**fumB (Fumarate hydratase class I, anaerobic) in Escherichia coli**

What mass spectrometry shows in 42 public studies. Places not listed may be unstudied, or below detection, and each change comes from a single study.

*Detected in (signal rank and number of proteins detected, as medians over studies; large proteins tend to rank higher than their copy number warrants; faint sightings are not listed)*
* cultured cells (Escherichia coli with Eggerthella lenta) — no. 240 of 1300 (1 study)
* adhered cells — no. 330 of 1000 (1 study)
* cultured cells — no. 530 of 1900 (34 studies, middle half 360 to 780)
* biofilm — no. 770 of 2100 (2 studies, 760 to 780)
* cultured cells (Escherichia coli with Escherichia phage hildybeyeler) — no. 870 of 2400 (1 study)
* cultured cells (Escherichia coli with Escherichia virus T7) — no. 1300 of 2700 (1 study)

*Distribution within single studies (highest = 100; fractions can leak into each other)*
* fractions of cultured cells: Tris-soluble fraction 100

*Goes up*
* Escherichia coli MG1655 cultures grown to mid-log phase | relA spoT double mutant vs wild type | 1.8-fold (n=3)
* Escherichia coli K-12 DH5α cells grown in M9LB medium | early stationary phase vs exponential phase | 1.7-fold (n=3)
* OOPS interphase (protein-RNA adducts) from UV-cross-linked Escherichia coli K-12 DH5α cells grown in M9LB medium | early stationary phase vs exponential phase | 2.1-fold (n=3)
* Escherichia coli K-12 MG1655 cells grown in Gutnick minimal medium and nitrogen-starved for 24 h | hfq deletion vs wild type | 2.1-fold (n=3)
* Escherichia coli BW25113 cells grown anaerobically in LB with nitrate | tusA deletion vs wild type | 1.8-fold (n=3)

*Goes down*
* Escherichia coli MG1655 cells grown in LB | dnaKJ deletion vs wild type | 4.6-fold (n=2)
* Escherichia coli MG1655 cells grown in LB | dnaKJ and lon deletion vs wild type | 4.3-fold (n=2)
* uropathogenic Escherichia coli CFT073 cells grown in MOPS glucose minimal medium | fur deletion vs wild type, anaerobic growth | 3.7-fold (n=3)
* uropathogenic Escherichia coli CFT073 cells grown in MOPS glucose minimal medium | aerobic vs anaerobic growth, wild type | 30-fold (n=3)
* Escherichia coli K-12 MG1655 cells grown in MOPS glucose minimal medium | fur deletion vs wild type, anaerobic growth | 6.6-fold (n=3)
* Escherichia coli K-12 MG1655 cells grown in MOPS glucose minimal medium | aerobic vs anaerobic growth, wild type | 72-fold (n=3)
* Escherichia coli ATCC 25922 grown to early stationary phase in Mueller-Hinton broth | nitroxoline-resistant mutant M10 vs wild type | 2.1-fold (n=4)
* Escherichia coli BW25113 cells grown anaerobically in LB with nitrate | 2,2'-dipyridyl (iron chelation) vs no chelator, in tusA deletion | 6.5-fold (n=3)
* soluble fraction of E. coli delta metC cells grown in minimal medium to stationary phase | Resc4 expression vs natural metC expression | 2.1-fold (n=3)

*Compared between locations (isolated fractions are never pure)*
* Escherichia coli K-12 MG1655 cells grown in LB to early stationary phase | Tris/Triton X-100-soluble fraction vs Tris-soluble fraction | quantified only in Tris-soluble (n=3)
* Escherichia coli cultured cells | outer membrane vesicles vs parent whole bacteria | 67-fold lower (n=3)